## frac Faulty attraction, isoform F in Drosophila melanogaster

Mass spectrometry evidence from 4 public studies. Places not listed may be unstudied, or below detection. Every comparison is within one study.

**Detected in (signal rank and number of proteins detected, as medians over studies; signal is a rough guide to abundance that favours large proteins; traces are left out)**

midgut | no. 1100 of 2400 (1 study)
larva | no. 2100 of 5100 (2 studies, 1600 to 2600)
prepupa | no. 4200 of 6900 (1 study)

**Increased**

POLγ exonuclease-deficient mtDNA mutator vs tamas wild-type control — whole third instar Drosophila melanogaster larvae — 2.3x (n=4)
RpS3 heterozygous mutant vs wild type — wing imaginal discs of third-instar larvae of Drosophila melanogaster — 2x (n=3)